Tc00.1047053507671.30 25 kDa translation elongation factor 1-beta, Trypanosoma cruzi

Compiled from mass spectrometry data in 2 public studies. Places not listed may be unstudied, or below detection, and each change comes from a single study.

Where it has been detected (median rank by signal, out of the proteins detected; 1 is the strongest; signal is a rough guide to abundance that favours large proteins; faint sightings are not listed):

amastigotes [#220 of 4700 (1 study)]
trypomastigotes [#250 of 3400 (1 study)]
epimastigotes [#520 of 7500 (1 study)]
cultured cells [#860 of 1900 (1 study)]